Title: Acyl-coenzyme A oxidase (A0A287VBM1), Hordeum vulgare

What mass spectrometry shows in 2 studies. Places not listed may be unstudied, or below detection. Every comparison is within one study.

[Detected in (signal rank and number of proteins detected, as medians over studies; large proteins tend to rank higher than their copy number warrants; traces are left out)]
• root	#280 of 1900 (1 study)
• shoot	#540 of 1800 (1 study)

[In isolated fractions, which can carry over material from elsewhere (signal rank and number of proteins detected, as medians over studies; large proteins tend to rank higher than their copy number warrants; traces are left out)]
• root tip, chromosomes	#930 of 3400 (1 study)

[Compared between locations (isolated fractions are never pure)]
• shoot vs root, untreated — Hordeum vulgare — 1.7x lower (n=3)